Inner membrane fraction proteome of late-stage Sporocytophaga myxococcoides cultures (1 to 150 of 601)

Sporocytophaga myxococcoides is a cellulose-degrading soil bacterium of the Bacteroidetes. Total membranes from sonicated late-stage cells grown on filter paper were collected by ultracentrifugation, and the portion solubilised by Triton X-100 was taken as the inner membrane fraction. This detergent-based separation of inner from outer membrane is approximate.

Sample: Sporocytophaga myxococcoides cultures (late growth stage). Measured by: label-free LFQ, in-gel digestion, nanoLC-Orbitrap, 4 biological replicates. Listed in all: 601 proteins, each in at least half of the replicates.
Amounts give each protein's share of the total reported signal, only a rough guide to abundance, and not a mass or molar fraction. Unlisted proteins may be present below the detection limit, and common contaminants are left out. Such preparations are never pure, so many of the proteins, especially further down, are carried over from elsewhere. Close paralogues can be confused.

{"Symbol": "groEL", "Description": "Chaperonin GroEL", "Share (%)": 5.3, "Found in": "4/4"}
{"Symbol": "MYP_1661", "Description": "Peptide ABC transporter substrate-binding protein", "Share (%)": 4.7, "Found in": "4/4"}
{"Symbol": "MYP_3502", "Description": "Uncharacterized protein", "Share (%)": 3, "Found in": "4/4"}
{"Symbol": "MYP_3551", "Description": "Tail protein", "Share (%)": 2.7, "Found in": "4/4"}
{"Symbol": "atpD", "Description": "ATP synthase subunit beta", "Share (%)": 2.6, "Found in": "4/4"}
{"Symbol": "MYP_505", "Description": "OmpA-like domain-containing protein", "Share (%)": 2.4, "Found in": "4/4"}
{"Symbol": "MYP_4242", "Description": "Uncharacterized protein", "Share (%)": 2.4, "Found in": "4/4"}
{"Symbol": "MYP_1448", "Description": "succinate dehydrogenase", "Share (%)": 2, "Found in": "4/4"}
{"Symbol": "MYP_925", "Description": "DUF3575 domain-containing protein", "Share (%)": 1.5, "Found in": "4/4"}
{"Symbol": "MYP_4245", "Description": "beta-glucosidase", "Share (%)": 1.5, "Found in": "4/4"}
{"Symbol": "MYP_4853", "Description": "Type IX secretion system protein PorV domain-containing protein", "Share (%)": 1.5, "Found in": "4/4"}
{"Symbol": "MYP_4286", "Description": "Glyceraldehyde-3-phosphate dehydrogenase", "Share (%)": 1.4, "Found in": "4/4"}
{"Symbol": "eno", "Description": "Enolase", "Share (%)": 1.3, "Found in": "4/4"}
{"Symbol": "atpA", "Description": "ATP synthase subunit alpha", "Share (%)": 1.3, "Found in": "4/4"}
{"Symbol": "MYP_4241", "Description": "Uncharacterized protein", "Share (%)": 1.2, "Found in": "4/4"}
{"Symbol": "MYP_805", "Description": "Citrate synthase", "Share (%)": 1.2, "Found in": "4/4"}
{"Symbol": "MYP_1760", "Description": "peptidylprolyl isomerase", "Share (%)": 1.1, "Found in": "4/4"}
{"Symbol": "MYP_4752", "Description": "Molybdopterin oxidoreductase", "Share (%)": 1, "Found in": "4/4"}
{"Symbol": "MYP_74", "Description": "Outer membrane protein beta-barrel domain-containing protein", "Share (%)": 0.91, "Found in": "4/4"}
{"Symbol": "MYP_3603", "Description": "Uncharacterized protein", "Share (%)": 0.89, "Found in": "4/4"}
{"Symbol": "MYP_539", "Description": "Glutamine synthetase", "Share (%)": 0.85, "Found in": "4/4"}
{"Symbol": "sucC", "Description": "Succinate--CoA ligase [ADP-forming] subunit beta", "Share (%)": 0.8, "Found in": "4/4"}
{"Symbol": "tuf", "Description": "Elongation factor Tu", "Share (%)": 0.8, "Found in": "4/4"}
{"Symbol": "MYP_4362", "Description": "Membrane protein LemA", "Share (%)": 0.76, "Found in": "4/4"}
{"Symbol": "MYP_1331", "Description": "Large ribosomal subunit protein uL2", "Share (%)": 0.76, "Found in": "4/4"}
{"Symbol": "MYP_4440", "Description": "Outer membrane integrity protein", "Share (%)": 0.75, "Found in": "4/4"}
{"Symbol": "MYP_1564", "Description": "DUF5723 domain-containing protein", "Share (%)": 0.74, "Found in": "4/4"}
{"Symbol": "MYP_938", "Description": "Gliding motility-like protein", "Share (%)": 0.74, "Found in": "4/4"}
{"Symbol": "MYP_953", "Description": "Outer membrane peptidoglycan-associated lipoprotein", "Share (%)": 0.74, "Found in": "4/4"}
{"Symbol": "MYP_705", "Description": "Electron transfer flavoprotein alpha/beta-subunit N-terminal domain-containing protein", "Share (%)": 0.71, "Found in": "4/4"}
{"Symbol": "MYP_148", "Description": "Alginate export domain-containing protein", "Share (%)": 0.69, "Found in": "4/4"}
{"Symbol": "metK", "Description": "S-adenosylmethionine synthase", "Share (%)": 0.64, "Found in": "4/4"}
{"Symbol": "mdh", "Description": "Malate dehydrogenase", "Share (%)": 0.62, "Found in": "4/4"}
{"Symbol": "hppA", "Description": "Putative K(+)-stimulated pyrophosphate-energized sodium pump", "Share (%)": 0.61, "Found in": "4/4"}
{"Symbol": "MYP_1447", "Description": "Succinate dehydrogenase/fumarate reductase, Fe-S protein subunit", "Share (%)": 0.61, "Found in": "4/4"}
{"Symbol": "MYP_921", "Description": "Cation eflux system protein", "Share (%)": 0.6, "Found in": "4/4"}
{"Symbol": "MYP_413", "Description": "TonB-dependent receptor plug", "Share (%)": 0.6, "Found in": "4/4"}
{"Symbol": "MYP_4815", "Description": "UDP-glucuronate decarboxylase", "Share (%)": 0.56, "Found in": "4/4"}
{"Symbol": "MYP_39", "Description": "Aminotransferase", "Share (%)": 0.55, "Found in": "4/4"}
{"Symbol": "MYP_934", "Description": "Bacteroidetes-specific membrane protein", "Share (%)": 0.55, "Found in": "4/4"}
{"Symbol": "MYP_2344", "Description": "Chromosome segregation ATPase", "Share (%)": 0.54, "Found in": "4/4"}
{"Symbol": "ahcY", "Description": "Adenosylhomocysteinase", "Share (%)": 0.53, "Found in": "4/4"}
{"Symbol": "rpoC", "Description": "DNA-directed RNA polymerase subunit beta'", "Share (%)": 0.52, "Found in": "4/4"}
{"Symbol": "MYP_935", "Description": "Gliding motility-like protein", "Share (%)": 0.49, "Found in": "4/4"}
{"Symbol": "secD", "Description": "Multifunctional fusion protein", "Share (%)": 0.46, "Found in": "4/4"}
{"Symbol": "MYP_1176", "Description": "argininosuccinate synthase", "Share (%)": 0.45, "Found in": "4/4"}
{"Symbol": "MYP_1657", "Description": "Gliding motility-like protein", "Share (%)": 0.45, "Found in": "4/4"}
{"Symbol": "MYP_109", "Description": "Isocitrate dehydrogenase [NADP]", "Share (%)": 0.44, "Found in": "4/4"}
{"Symbol": "MYP_1970", "Description": "3-hydroxyacyl-CoA dehydrogenase", "Share (%)": 0.44, "Found in": "4/4"}
{"Symbol": "MYP_4747", "Description": "Cytochrome c oxidase subunit 2", "Share (%)": 0.44, "Found in": "4/4"}
{"Symbol": "rplA", "Description": "Large ribosomal subunit protein uL1", "Share (%)": 0.44, "Found in": "4/4"}
{"Symbol": "rplF", "Description": "Large ribosomal subunit protein uL6", "Share (%)": 0.43, "Found in": "4/4"}
{"Symbol": "MYP_61", "Description": "Dihydrolipoyl dehydrogenase", "Share (%)": 0.43, "Found in": "4/4"}
{"Symbol": "MYP_1972", "Description": "Acyl-CoA dehydrogenase", "Share (%)": 0.43, "Found in": "4/4"}
{"Symbol": "MYP_3725", "Description": "Cell envelope biogenesis protein OmpA", "Share (%)": 0.41, "Found in": "4/4"}
{"Symbol": "MYP_4753", "Description": "Cytochrome c, mono-and diheme variant", "Share (%)": 0.41, "Found in": "4/4"}
{"Symbol": "MYP_2133", "Description": "30S ribosomal protein S1", "Share (%)": 0.4, "Found in": "4/4"}
{"Symbol": "MYP_538", "Description": "Secretion system C-terminal sorting domain-containing protein", "Share (%)": 0.4, "Found in": "4/4"}
{"Symbol": "rpsB", "Description": "Small ribosomal subunit protein uS2", "Share (%)": 0.38, "Found in": "4/4"}
{"Symbol": "rplY", "Description": "Large ribosomal subunit protein bL25", "Share (%)": 0.38, "Found in": "4/4"}
{"Symbol": "MYP_2017", "Description": "Phosphate-binding protein", "Share (%)": 0.38, "Found in": "4/4"}
{"Symbol": "MYP_2457", "Description": "Ragb/susd domain protein", "Share (%)": 0.38, "Found in": "4/4"}
{"Symbol": "rplD", "Description": "Large ribosomal subunit protein uL4", "Share (%)": 0.37, "Found in": "4/4"}
{"Symbol": "MYP_1642", "Description": "Outer membrane protein beta-barrel domain-containing protein", "Share (%)": 0.36, "Found in": "4/4"}
{"Symbol": "rplN", "Description": "Large ribosomal subunit protein uL14", "Share (%)": 0.36, "Found in": "4/4"}
{"Symbol": "pgk", "Description": "Phosphoglycerate kinase", "Share (%)": 0.35, "Found in": "4/4"}
{"Symbol": "glyA", "Description": "Serine hydroxymethyltransferase", "Share (%)": 0.35, "Found in": "4/4"}
{"Symbol": "MYP_2725", "Description": "Tetracyclin repressor-like C-terminal domain-containing protein", "Share (%)": 0.33, "Found in": "4/4"}
{"Symbol": "MYP_2415", "Description": "TonB-dependent receptor", "Share (%)": 0.33, "Found in": "4/4"}
{"Symbol": "rpoB", "Description": "DNA-directed RNA polymerase subunit beta", "Share (%)": 0.32, "Found in": "4/4"}
{"Symbol": "clpP", "Description": "ATP-dependent Clp protease proteolytic subunit", "Share (%)": 0.31, "Found in": "4/4"}
{"Symbol": "MYP_920", "Description": "Outer membrane efflux protein", "Share (%)": 0.3, "Found in": "4/4"}
{"Symbol": "MYP_4131", "Description": "Isocitrate dehydrogenase", "Share (%)": 0.3, "Found in": "4/4"}
{"Symbol": "MYP_3489", "Description": "PorV/PorQ family protein", "Share (%)": 0.3, "Found in": "4/4"}
{"Symbol": "MYP_4845", "Description": "Transcriptional regulator", "Share (%)": 0.3, "Found in": "4/4"}
{"Symbol": "MYP_4008", "Description": "Putative outer membrane protein", "Share (%)": 0.29, "Found in": "4/4"}
{"Symbol": "dnaK", "Description": "Chaperone protein DnaK", "Share (%)": 0.28, "Found in": "4/4"}
{"Symbol": "MYP_758", "Description": "Transketolase", "Share (%)": 0.27, "Found in": "4/4"}
{"Symbol": "pfkA", "Description": "ATP-dependent 6-phosphofructokinase", "Share (%)": 0.27, "Found in": "4/4"}
{"Symbol": "MYP_19", "Description": "branched-chain-amino-acid transaminase", "Share (%)": 0.26, "Found in": "4/4"}
{"Symbol": "MYP_3127", "Description": "Type 2A encapsulin shell protein SrpI-like domain-containing protein", "Share (%)": 0.26, "Found in": "4/4"}
{"Symbol": "MYP_1856", "Description": "Glutamate synthase [NADPH] large chain", "Share (%)": 0.26, "Found in": "4/4"}
{"Symbol": "MYP_1442", "Description": "chorismate mutase", "Share (%)": 0.25, "Found in": "4/4"}
{"Symbol": "MYP_4041", "Description": "Manganese ABC transporter", "Share (%)": 0.25, "Found in": "4/4"}
{"Symbol": "MYP_1257", "Description": "Delta-aminolevulinic acid dehydratase", "Share (%)": 0.24, "Found in": "4/4"}
{"Symbol": "MYP_147", "Description": "Nitrate ABC transporter", "Share (%)": 0.24, "Found in": "4/4"}
{"Symbol": "rplC", "Description": "Large ribosomal subunit protein uL3", "Share (%)": 0.24, "Found in": "4/4"}
{"Symbol": "MYP_4830", "Description": "Outer membrane protein assembly factor BamA", "Share (%)": 0.24, "Found in": "4/4"}
{"Symbol": "rpsC", "Description": "Small ribosomal subunit protein uS3", "Share (%)": 0.23, "Found in": "4/4"}
{"Symbol": "secA", "Description": "Protein translocase subunit SecA", "Share (%)": 0.23, "Found in": "4/4"}
{"Symbol": "MYP_4758", "Description": "CRISPR associated protein Cas6 C-terminal domain-containing protein", "Share (%)": 0.23, "Found in": "4/4"}
{"Symbol": "MYP_4697", "Description": "Uncharacterized protein", "Share (%)": 0.23, "Found in": "4/4"}
{"Symbol": "MYP_4244", "Description": "Uncharacterized protein", "Share (%)": 0.23, "Found in": "4/4"}
{"Symbol": "MYP_4751", "Description": "Molybdopterin oxidoreductase", "Share (%)": 0.22, "Found in": "4/4"}
{"Symbol": "MYP_3810", "Description": "Pyruvate kinase", "Share (%)": 0.22, "Found in": "4/4"}
{"Symbol": "clpB", "Description": "Chaperone protein ClpB", "Share (%)": 0.22, "Found in": "4/4"}
{"Symbol": "guaA", "Description": "GMP synthase [glutamine-hydrolyzing]", "Share (%)": 0.22, "Found in": "4/4"}
{"Symbol": "MYP_3546", "Description": "Outer membrane protein beta-barrel domain-containing protein", "Share (%)": 0.22, "Found in": "4/4"}
{"Symbol": "MYP_4748", "Description": "Quinol:cytochrome C oxidoreductase", "Share (%)": 0.21, "Found in": "4/4"}
{"Symbol": "rpsD", "Description": "Small ribosomal subunit protein uS4", "Share (%)": 0.21, "Found in": "4/4"}
{"Symbol": "ilvC", "Description": "Ketol-acid reductoisomerase (NADP(+))", "Share (%)": 0.21, "Found in": "4/4"}
{"Symbol": "MYP_57", "Description": "ATP-dependent Clp protease, ATP-binding subunit", "Share (%)": 0.21, "Found in": "4/4"}
{"Symbol": "MYP_1956", "Description": "Probable Peroxiredoxin", "Share (%)": 0.21, "Found in": "4/4"}
{"Symbol": "MYP_2894", "Description": "DUF5777 domain-containing protein", "Share (%)": 0.21, "Found in": "3/4"}
{"Symbol": "MYP_2025", "Description": "AraC family transcriptional regulator", "Share (%)": 0.21, "Found in": "4/4"}
{"Symbol": "MYP_63", "Description": "UDP-glucose 4-epimerase", "Share (%)": 0.2, "Found in": "4/4"}
{"Symbol": "MYP_4816", "Description": "UDP-glucose 6-dehydrogenase", "Share (%)": 0.2, "Found in": "4/4"}
{"Symbol": "MYP_1375", "Description": "Hemin receptor", "Share (%)": 0.2, "Found in": "4/4"}
{"Symbol": "MYP_4446", "Description": "Carbamoyl-phosphate synthase large chain", "Share (%)": 0.2, "Found in": "4/4"}
{"Symbol": "MYP_327", "Description": "Endoglucanase", "Share (%)": 0.19, "Found in": "4/4"}
{"Symbol": "fumC", "Description": "Fumarate hydratase class II", "Share (%)": 0.19, "Found in": "4/4"}
{"Symbol": "rho", "Description": "Transcription termination factor Rho", "Share (%)": 0.19, "Found in": "4/4"}
{"Symbol": "MYP_4542", "Description": "Glycosyltransferase", "Share (%)": 0.18, "Found in": "4/4"}
{"Symbol": "ftsH", "Description": "ATP-dependent zinc metalloprotease FtsH", "Share (%)": 0.18, "Found in": "4/4"}
{"Symbol": "MYP_767", "Description": "Uncharacterized protein", "Share (%)": 0.18, "Found in": "4/4"}
{"Symbol": "atpG", "Description": "ATP synthase gamma chain", "Share (%)": 0.18, "Found in": "4/4"}
{"Symbol": "MYP_563", "Description": "Exoglucanase B", "Share (%)": 0.17, "Found in": "4/4"}
{"Symbol": "MYP_4572", "Description": "Peptidyl-prolyl cis-trans isomerase", "Share (%)": 0.17, "Found in": "4/4"}
{"Symbol": "MYP_4459", "Description": "Periplasmic chaperone PpiD", "Share (%)": 0.17, "Found in": "4/4"}
{"Symbol": "metE", "Description": "5-methyltetrahydropteroyltriglutamate--homocysteine methyltransferase", "Share (%)": 0.17, "Found in": "4/4"}
{"Symbol": "rplK", "Description": "Large ribosomal subunit protein uL11", "Share (%)": 0.17, "Found in": "4/4"}
{"Symbol": "MYP_2617", "Description": "TonB-dependent receptor", "Share (%)": 0.17, "Found in": "4/4"}
{"Symbol": "metZ", "Description": "O-succinylhomoserine sulfhydrylase", "Share (%)": 0.16, "Found in": "4/4"}
{"Symbol": "MYP_3893", "Description": "Uncharacterized protein", "Share (%)": 0.16, "Found in": "4/4"}
{"Symbol": "rplI", "Description": "Large ribosomal subunit protein bL9", "Share (%)": 0.16, "Found in": "4/4"}
{"Symbol": "MYP_1565", "Description": "Uncharacterized protein", "Share (%)": 0.16, "Found in": "4/4"}
{"Symbol": "mreB", "Description": "Cell shape-determining protein MreB", "Share (%)": 0.16, "Found in": "4/4"}
{"Symbol": "MYP_3999", "Description": "TonB-dependent receptor plug domain-containing protein", "Share (%)": 0.16, "Found in": "4/4"}
{"Symbol": "MYP_603", "Description": "ABC-type phosphate transporter substrate-binding component", "Share (%)": 0.16, "Found in": "4/4"}
{"Symbol": "purA", "Description": "Adenylosuccinate synthetase", "Share (%)": 0.16, "Found in": "4/4"}
{"Symbol": "MYP_1971", "Description": "acetyl-CoA C-acyltransferase", "Share (%)": 0.16, "Found in": "4/4"}
{"Symbol": "MYP_2043", "Description": "Dihydrolipoyllysine-residue succinyltransferase component of 2-oxoglutarate dehydrogenase complex", "Share (%)": 0.16, "Found in": "4/4"}
{"Symbol": "MYP_1914", "Description": "Lipid-binding protein", "Share (%)": 0.16, "Found in": "4/4"}
{"Symbol": "MYP_1806", "Description": "Aldose 1-epimerase", "Share (%)": 0.16, "Found in": "4/4"}
{"Symbol": "MYP_1809", "Description": "2-isopropylmalate synthase", "Share (%)": 0.16, "Found in": "4/4"}
{"Symbol": "leuB", "Description": "3-isopropylmalate dehydrogenase", "Share (%)": 0.15, "Found in": "4/4"}
{"Symbol": "MYP_607", "Description": "Phosphate starvation protein PhoH", "Share (%)": 0.15, "Found in": "4/4"}
{"Symbol": "MYP_4035", "Description": "Flagellar motor protein MotA", "Share (%)": 0.15, "Found in": "4/4"}
{"Symbol": "fusA", "Description": "Elongation factor G", "Share (%)": 0.15, "Found in": "4/4"}
{"Symbol": "MYP_2300", "Description": "ADP-glyceromanno-heptose 6-epimerase", "Share (%)": 0.15, "Found in": "4/4"}
{"Symbol": "MYP_1170", "Description": "Acetylornithine deacetylase", "Share (%)": 0.15, "Found in": "4/4"}
{"Symbol": "MYP_3562", "Description": "Uncharacterized protein", "Share (%)": 0.15, "Found in": "4/4"}
{"Symbol": "argC", "Description": "N-acetyl-gamma-glutamyl-phosphate reductase", "Share (%)": 0.14, "Found in": "4/4"}
{"Symbol": "MYP_768", "Description": "Integral outer membrane protein", "Share (%)": 0.14, "Found in": "4/4"}
{"Symbol": "MYP_1814", "Description": "Acetolactate synthase", "Share (%)": 0.14, "Found in": "4/4"}
{"Symbol": "MYP_4452", "Description": "Uncharacterized protein", "Share (%)": 0.14, "Found in": "4/4"}
{"Symbol": "MYP_759", "Description": "Transketolase", "Share (%)": 0.14, "Found in": "4/4"}
{"Symbol": "MYP_552", "Description": "Glutamine synthetase", "Share (%)": 0.14, "Found in": "4/4"}
{"Symbol": "MYP_4569", "Description": "ATPase AAA", "Share (%)": 0.14, "Found in": "4/4"}
{"Symbol": "aspS", "Description": "Aspartate--tRNA ligase", "Share (%)": 0.14, "Found in": "4/4"}

Respiratory and energy-transducing membrane proteins are prominent, including ATP synthase, succinate dehydrogenase, a cytochrome c oxidase subunit, a pyrophosphate-energized sodium pump and the translocase component SecD. The fraction is crude: GroEL ranks first, glycolytic and TCA enzymes are abundant, and outer membrane proteins such as an OmpA-like protein, BamA and a TonB-dependent receptor are also present.